Cer 17:1;O2/20:0

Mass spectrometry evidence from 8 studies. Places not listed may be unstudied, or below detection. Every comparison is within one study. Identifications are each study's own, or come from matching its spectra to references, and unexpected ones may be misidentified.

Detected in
- ear skin (Mus musculus)	2 studies
- blood plasma (Mus musculus)	2 studies
- whole body (Haemonchus contortus)	1 study
- feces (Homo sapiens)	1 study
- blood plasma (Homo sapiens)	1 study
- aortic valve (Homo sapiens)	1 study
- heart (Mus musculus)	1 study

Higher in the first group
- Spade vs wild type at 4 weeks, in ear skin of mice at 4 weeks of age: 2.1× (n=3)
- Spade vs wild type at 8 weeks, in ear skin of mice at 8 weeks of age: 3.5× (n=4)
- Spade vs wild type at 10 weeks, in ear skin of mice at 10 weeks of age: 4.4× (n=3)

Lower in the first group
- age 2 months vs birth, in feces of infants and young children: 8× (n=40)
- age 6 months vs birth, in feces of infants and young children: 12× (n=40)
- age 24 months vs birth, in feces of infants and young children: 5.2× (n=40)